LOC123169175 Germin-like protein in Triticum aestivum [A0A3B6TN49]

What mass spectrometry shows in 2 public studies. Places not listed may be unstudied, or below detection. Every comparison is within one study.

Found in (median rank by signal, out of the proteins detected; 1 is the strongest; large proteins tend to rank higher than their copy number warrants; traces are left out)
leaf  no. 1200 of 4100 (1 study)
root  no. 3500 of 6100 (1 study)

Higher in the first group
drought (20% PEG-6000, 8 days) vs control — leaves of hydroponically grown wheat seedlings (cultivar Leningradskaya 6) — 2.2-fold (n=3)